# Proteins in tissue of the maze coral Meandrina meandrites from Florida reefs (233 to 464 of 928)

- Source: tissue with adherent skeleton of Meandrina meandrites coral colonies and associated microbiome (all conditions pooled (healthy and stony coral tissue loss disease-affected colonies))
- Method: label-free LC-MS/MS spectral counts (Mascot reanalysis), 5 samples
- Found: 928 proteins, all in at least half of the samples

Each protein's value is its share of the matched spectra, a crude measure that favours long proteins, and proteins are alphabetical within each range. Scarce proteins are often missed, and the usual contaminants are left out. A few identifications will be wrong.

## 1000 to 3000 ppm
symbol	description	organism
A0A2B4SPI2	Small ribosomal subunit protein uS9	Stylophora pistillata
A0A2B4SW75	Epsin-2	Stylophora pistillata
Aco2	Aconitate hydratase, mitochondrial	Stylophora pistillata
crt	3-hydroxybutyryl-CoA dehydratase	Stylophora pistillata
OS493_004787	Uncharacterized protein	Desmophyllum pertusum
P5673_030864	Phosphate carrier protein	Acropora cervicornis
PLOB_00046541	Nucleoside diphosphate kinase	Porites lobata
PMEA_00002567	4-hydroxyphenylpyruvate dioxygenase	Pocillopora meandrina
PMEA_00012027	Large ribosomal subunit protein uL6	Pocillopora meandrina
PMEA_00014367	60S ribosomal protein L27	Pocillopora meandrina
PMEA_00017570	Phosphate carrier protein, mitochondrial	Pocillopora meandrina
PMEA_00018629	40S ribosomal protein S6	Pocillopora meandrina
PMEA_00020082	Cytosol aminopeptidase domain-containing protein	Pocillopora meandrina
PMEA_00020309	Band 7 domain-containing protein	Pocillopora meandrina
PMEA_00023324	Formimidoyltransferase-cyclodeaminase	Pocillopora meandrina
PMEA_00024861	40S ribosomal protein S8	Pocillopora meandrina
PMEA_00034906	Protein transport protein Sec31A	Pocillopora meandrina
PMEA_00034913	Coatomer subunit beta	Pocillopora meandrina
PRDX6_1	Peroxiredoxin-6	Desmophyllum pertusum
Rps13	Small ribosomal subunit protein uS15	Stylophora pistillata
Tars	threonine--tRNA ligase	Stylophora pistillata

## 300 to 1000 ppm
id	protein	organism
A0A2B4RFT3	Peripheral plasma membrane protein CASK	Stylophora pistillata
A0A2B4RHH5	Enoyl-CoA hydratase, mitochondrial	Stylophora pistillata
A0A2B4RIS5	Eukaryotic peptide chain release factor subunit 1	Stylophora pistillata
A0A2B4RLC4	Small nuclear ribonucleoprotein Sm D3	Stylophora pistillata
A0A2B4RNK0	Rab GDP dissociation inhibitor	Stylophora pistillata
A0A2B4RPC4	AP complex subunit sigma	Stylophora pistillata
A0A2B4RQA6	U6 snRNA-associated Sm-like protein LSm2	Stylophora pistillata
A0A2B4RQB8	ADP-ribosylation factor	Stylophora pistillata
A0A2B4RQL5	Sphingomyelinase phosphodiesterase	Stylophora pistillata
A0A2B4RUJ8	Transmembrane emp24 domain-containing protein 4	Stylophora pistillata
A0A2B4RUV7	Glycine--tRNA ligase	Stylophora pistillata
A0A2B4RW40	Dipeptidase	Stylophora pistillata
A0A2B4RXJ2	Interleukin enhancer-binding factor 2-like	Stylophora pistillata
A0A2B4RXW1	Glycogen debranching enzyme	Stylophora pistillata
A0A2B4RY02	Very long-chain specific acyl-CoA dehydrogenase, mitochondrial	Stylophora pistillata
A0A2B4RY12	Calpain-5	Stylophora pistillata
A0A2B4RZJ5	small monomeric GTPase	Stylophora pistillata
A0A2B4RZV3	60S ribosomal protein L32	Stylophora pistillata
A0A2B4S4B1	14-3-3 protein-like	Stylophora pistillata
A0A2B4S4W6	Catenin beta	Stylophora pistillata
A0A2B4S5S0	14-3-3 protein beta/alpha	Stylophora pistillata
A0A2B4S6E3	beta-N-acetylhexosaminidase	Stylophora pistillata
A0A2B4SEJ4	26S proteasome non-ATPase regulatory subunit 11	Stylophora pistillata
A0A2B4SG92	40S ribosomal protein S5	Stylophora pistillata
A0A2B4SGP9	Proteasome subunit alpha type	Stylophora pistillata
A0A2B4SH89	histone deacetylase	Stylophora pistillata
A0A2B4SHF5	Ras-related protein Rab-25	Stylophora pistillata
A0A2B4SI59	Probable quinone oxidoreductase	Stylophora pistillata
A0A2B4SLI8	Putative methyltransferase NSUN5	Stylophora pistillata
A0A2B4SN84	Citrate synthase	Stylophora pistillata
A0A2B4SPD2	POU domain protein	Stylophora pistillata
A0A2B4SQ00	Proteasome subunit alpha type	Stylophora pistillata
A0A2B4SQP1	Histone-binding protein RBBP7	Stylophora pistillata
A0A2B4SR10	Ras-related protein Rab-21	Stylophora pistillata
A0A2B4SRA2	Growth factor receptor-bound protein 2	Stylophora pistillata
A0A2B4SSD9	Annexin	Stylophora pistillata
A0A2B4SVQ3	Integrin-linked protein kinase	Stylophora pistillata
A0A2B4SWD0	Proteasome subunit alpha type	Stylophora pistillata
A0A2B4T1K0	Large ribosomal subunit protein uL13	Stylophora pistillata
A0A2B4T2T1	small monomeric GTPase	Stylophora pistillata
A0A7M7N1S2	Ras-related protein Rab	Strongylocentrotus purpuratus
A0A9W9YW24	S-phase kinase-associated protein 1	Desmophyllum pertusum
A0A9W9ZI24	Ribosomal protein L15	Desmophyllum pertusum
A0A9X0A5C7	Vesicle-associated membrane protein 3	Desmophyllum pertusum
A0AAD9QDL6	CUB and peptidase domain-containing protein 1	Acropora cervicornis
A0AAD9QMA3	arginine--tRNA ligase	Acropora cervicornis
A0AAD9V5E1	Splicing factor 3B subunit 1	Acropora cervicornis
A0AAD9VHI8	Pre-mRNA-processing-splicing factor 8	Acropora cervicornis
A0AAU9VKC6	Gamma-aminobutyric acid receptor-associated protein-like 2	Pocillopora meandrina
A0AAU9WIW7	Small ribosomal subunit protein uS12	Pocillopora meandrina
A0AAU9WMZ7	Amino acid transporter	Pocillopora meandrina
A0AAU9X4Q5	Ras-related C3 botulinum toxin substrate 1	Pocillopora meandrina
A0AAU9X637	Sodium/glucose cotransporter 4	Pocillopora meandrina
A0ABN8LGJ4	Phosphodiesterase delta-like protein	Porites evermanni
A0ABN8LW72	Gelsolin-like domain-containing protein	Porites evermanni
A0ABN8M601	Alpha-soluble NSF attachment protein	Porites evermanni
A0ABN8M9S5	Proteasome subunit beta	Porites evermanni
A0ABN8MD88	AAA+ ATPase domain-containing protein	Porites evermanni
A0ABN8MU79	HIT domain-containing protein	Porites lobata
A0ABN8MZN1	Succinate dehydrogenase [ubiquinone] iron-sulfur subunit, mitochondrial	Porites lobata
A0ABN8NDA7	RNA helicase	Porites lobata
A0ABN8NI04	rRNA 2'-O-methyltransferase fibrillarin	Porites lobata
A0ABN8PDF6	EF-hand domain-containing protein	Porites lobata
A0ABN8QUX8	Prohibitin	Porites evermanni
A0ABN8RH58	Purple acid phosphatase	Porites lobata
A0ABN8SHL7	Aconitate hydratase	Porites evermanni
Ap3d1	AP-3 complex subunit delta	Stylophora pistillata
Arpc1a	Actin-related protein 2/3 complex subunit	Stylophora pistillata
AWC38_SpisGene2885	Tubulin beta chain	Stylophora pistillata
AWC38_SpisGene5058	Myosin heavy chain, striated muscle	Stylophora pistillata
C7M84_002269	Glyceraldehyde-3-phosphate dehydrogenase	Penaeus vannamei
CAP1	Adenylyl cyclase-associated protein	Stylophora pistillata
Col6a4	Collagen alpha-4(VI) chain	Stylophora pistillata
CRKL	Crk-like protein	Stylophora pistillata
DHRS1_1	Dehydrogenase reductase SDR member	Desmophyllum pertusum
DLG3_2	Disks large 3	Desmophyllum pertusum
DNM1	Dynamin	Stylophora pistillata
DOCK1	Dedicator of cytokinesis protein 1	Stylophora pistillata
dpf-6	Dipeptidyl peptidase family member 6	Stylophora pistillata
EEF1G	Elongation factor 1-gamma	Stylophora pistillata
eno1	Alpha-enolase	Xenopus laevis
ERP29	Endoplasmic reticulum resident protein 29	Desmophyllum pertusum
esyt3	Extended synaptotagmin-3	Stylophora pistillata
FMOGS-OX3	Flavin-containing monooxygenase	Stylophora pistillata
FRMD5	FERM domain-containing protein 5	Desmophyllum pertusum
gss	Glutathione synthetase	Stylophora pistillata
HADH	Hydroxyacyl-coenzyme A dehydrogenase, mitochondrial	Stylophora pistillata
HADHB	Trifunctional enzyme subunit beta, mitochondrial	Stylophora pistillata
Hyou1	Hypoxia up-regulated protein 1	Stylophora pistillata
IARS	Isoleucine--tRNA ligase, cytoplasmic	Stylophora pistillata
ilvbl	2-hydroxyacyl-CoA lyase 2	Stylophora pistillata
LRRC16A	Leucine-rich repeat-containing protein 16A	Desmophyllum pertusum
MDH2	Malate dehydrogenase	Desmophyllum pertusum
Mest	Mesoderm-specific transcript protein	Stylophora pistillata
NDRG1	Protein NDRG1	Stylophora pistillata
NOP58	Nucleolar protein 58	Stylophora pistillata
OS493_013006	Alpha-actinin	Desmophyllum pertusum
OS493_026605	Glutamate dehydrogenase	Desmophyllum pertusum
OS493_033526	5-oxoprolinase	Desmophyllum pertusum
OS493_035141	Peptidase A1 domain-containing protein	Desmophyllum pertusum
P5673_001641	T-complex protein 1 subunit beta	Acropora cervicornis
P5673_002258	Small ribosomal subunit protein RACK1	Acropora cervicornis
P5673_002445	60S ribosomal protein L26	Acropora cervicornis
P5673_004611	ATP synthase peripheral stalk subunit OSCP, mitochondrial	Acropora cervicornis
P5673_015000	small monomeric GTPase	Acropora cervicornis
P5673_016859	Myosin regulatory light polypeptide 9	Acropora cervicornis
P5673_019368	Glutathione hydrolase 1 proenzyme	Acropora cervicornis
P5673_021339	F-actin-capping protein subunit beta	Acropora cervicornis
Pcyt2	ethanolamine-phosphate cytidylyltransferase	Stylophora pistillata
PEVE_00018389	Large ribosomal subunit protein uL11	Porites evermanni
PEVE_00024848	BTB domain-containing protein	Porites evermanni
PEVE_00029921	Polyadenylate-binding protein	Porites evermanni
PEVE_00032137	EF-hand domain-containing protein	Porites evermanni
PGM1	phosphoglucomutase (alpha-D-glucose-1,6-bisphosphate-dependent)	Stylophora pistillata
PLOB_00011627	T-complex protein 1 subunit alpha	Porites lobata
PMEA_00000084	glutamine--fructose-6-phosphate transaminase (isomerizing)	Pocillopora meandrina
PMEA_00001571	Actin	Pocillopora meandrina
PMEA_00001573	PCI domain-containing protein	Pocillopora meandrina
PMEA_00002129	PITH domain-containing protein	Pocillopora meandrina
PMEA_00002799	Bleomycin hydrolase	Pocillopora meandrina
PMEA_00003617	Ras-related protein Rab-23	Pocillopora meandrina
PMEA_00003834	Peroxisomal multifunctional enzyme type 2	Pocillopora meandrina
PMEA_00004082	Acetyl-coenzyme A synthetase	Pocillopora meandrina
PMEA_00004124	Gamma-glutamyltranspeptidase 1	Pocillopora meandrina
PMEA_00004699	Amine oxidase	Pocillopora meandrina
PMEA_00005733	Calcium-transporting ATPase	Pocillopora meandrina
PMEA_00006385	glutamate carboxypeptidase II	Pocillopora meandrina
PMEA_00006672	phenylalanine--tRNA ligase	Pocillopora meandrina
PMEA_00006788	cAMP-dependent protein kinase	Pocillopora meandrina
PMEA_00007373	ADP-ribosylation factor 6	Pocillopora meandrina
PMEA_00007510	Nck-associated protein 1	Pocillopora meandrina
PMEA_00007631	Uncharacterized protein	Pocillopora meandrina
PMEA_00008168	ABC-type glutathione-S-conjugate transporter	Pocillopora meandrina
PMEA_00008339	omega-amidase	Pocillopora meandrina
PMEA_00008409	Coatomer subunit delta	Pocillopora meandrina
PMEA_00008543	40S ribosomal protein S25	Pocillopora meandrina
PMEA_00009049	Unconventional myosin-VI	Pocillopora meandrina
PMEA_00009247	RRM domain-containing protein	Pocillopora meandrina
PMEA_00010466	Prefoldin subunit 6	Pocillopora meandrina
PMEA_00010592	Endoplasmic reticulum chaperone BIP	Pocillopora meandrina
PMEA_00010837	Uncharacterized protein	Pocillopora meandrina
PMEA_00011500	PCI domain-containing protein	Pocillopora meandrina
PMEA_00011552	Bifunctional purine biosynthesis protein ATIC	Pocillopora meandrina
PMEA_00012060	Uncharacterized protein	Pocillopora meandrina
PMEA_00012195	Carbonic anhydrase	Pocillopora meandrina
PMEA_00013081	Annexin	Pocillopora meandrina
PMEA_00013095	UTP--glucose-1-phosphate uridylyltransferase	Pocillopora meandrina
PMEA_00013688	BTB/POZ domain-containing protein KCTD6	Pocillopora meandrina
PMEA_00013695	Glycine cleavage system P protein	Pocillopora meandrina
PMEA_00014126	26S proteasome regulatory subunit 8	Pocillopora meandrina
PMEA_00014374	Glycerol-3-phosphate dehydrogenase	Pocillopora meandrina
PMEA_00014574	Fumarylacetoacetase	Pocillopora meandrina
PMEA_00014754	Uncharacterized protein	Pocillopora meandrina
PMEA_00016476	Peptidase S1 domain-containing protein	Pocillopora meandrina
PMEA_00018062	VPS35 endosomal protein-sorting factor-like	Pocillopora meandrina
PMEA_00018455	DUF885 domain-containing protein	Pocillopora meandrina
PMEA_00018496	FAD-binding PCMH-type domain-containing protein	Pocillopora meandrina
PMEA_00018578	Protein disulfide-isomerase	Pocillopora meandrina
PMEA_00018772	Dipeptidyl peptidase 1	Pocillopora meandrina
PMEA_00019255	NodB homology domain-containing protein	Pocillopora meandrina
PMEA_00019353	Uncharacterized protein	Pocillopora meandrina
PMEA_00019768	Long-chain-fatty-acid--CoA ligase	Pocillopora meandrina
PMEA_00020241	Uncharacterized protein	Pocillopora meandrina
PMEA_00021138	Tight junction protein ZO-1-like	Pocillopora meandrina
PMEA_00021582	Uncharacterized protein	Pocillopora meandrina
PMEA_00021997	Band 7 domain-containing protein	Pocillopora meandrina
PMEA_00023501	ZP domain-containing protein	Pocillopora meandrina
PMEA_00023668	Ribosomal protein	Pocillopora meandrina
PMEA_00024470	TOG domain-containing protein	Pocillopora meandrina
PMEA_00025312	Small ribosomal subunit protein uS10	Pocillopora meandrina
PMEA_00025320	Beta-ureidopropionase	Pocillopora meandrina
PMEA_00026136	Large ribosomal subunit protein uL15/eL18 domain-containing protein	Pocillopora meandrina
PMEA_00026391	Glutamate dehydrogenase	Pocillopora meandrina
PMEA_00026754	Protein kinase domain-containing protein	Pocillopora meandrina
PMEA_00027133	Programmed cell death protein 4	Pocillopora meandrina
PMEA_00027403	60S ribosomal protein L13	Pocillopora meandrina
PMEA_00027608	Methionine--tRNA ligase, cytoplasmic	Pocillopora meandrina
PMEA_00027741	Glycylpeptide N-tetradecanoyltransferase	Pocillopora meandrina
PMEA_00028389	Small nuclear ribonucleoprotein-associated protein	Pocillopora meandrina
PMEA_00028437	alanine transaminase	Pocillopora meandrina
PMEA_00028492	Dehydrogenase/reductase SDR family member 1	Pocillopora meandrina
PMEA_00028990	Alanine--tRNA ligase	Pocillopora meandrina
PMEA_00028998	Xylulose kinase	Pocillopora meandrina
PMEA_00030035	ATP-dependent 6-phosphofructokinase	Pocillopora meandrina
PMEA_00031220	Opine dehydrogenase domain-containing protein	Pocillopora meandrina
PMEA_00032250	Serine/threonine protein phosphatase 2A regulatory subunit	Pocillopora meandrina
PMEA_00033132	Beta-galactosidase	Pocillopora meandrina
PMEA_00033345	Dolichyl-diphosphooligosaccharide--protein glycosyltransferase subunit 1	Pocillopora meandrina
PMEA_00033684	Alpha-mannosidase 2C1	Pocillopora meandrina
PMEA_00033726	Opine dehydrogenase domain-containing protein	Pocillopora meandrina
PMEA_00034472	GRAM domain-containing protein	Pocillopora meandrina
PMEA_00034868	Serine/threonine-protein phosphatase	Pocillopora meandrina
PMEA_00035226	Talin-2	Pocillopora meandrina
PMEA_00035634	Calpain 9	Pocillopora meandrina
Rab3	Ras-related protein Rab-3	Stylophora pistillata
ran	GTP-binding nuclear protein	Stylophora pistillata
RPL27A	Large ribosomal subunit protein uL15	Desmophyllum pertusum
RPL6	Large ribosomal subunit protein eL6	Desmophyllum pertusum
RPN2	Dolichyl-diphosphooligosaccharide--protein glycosyltransferase subunit 2	Desmophyllum pertusum
RPS28C	Small ribosomal subunit protein eS28x	Arabidopsis thaliana
Rps9	Small ribosomal subunit protein uS4	Stylophora pistillata
SH3GL1	Endophilin-A2	Stylophora pistillata
SHMT2_1	glycine hydroxymethyltransferase	Desmophyllum pertusum
SNRNP200	U5 small nuclear ribonucleoprotein 200 kDa helicase	Stylophora pistillata
SUMO1	Small ubiquitin-related modifier	Stylophora pistillata
TKT	Transketolase	Stylophora pistillata
TMED10	Transmembrane emp24 domain-containing protein 10	Stylophora pistillata
tmsb4	Thymosin beta-4	Stylophora pistillata
TTN	non-specific serine/threonine protein kinase	Stylophora pistillata
VHA55	Vacuolar proton pump subunit B	Stylophora pistillata
Vwa5a	von Willebrand factor A domain-containing protein 5A	Stylophora pistillata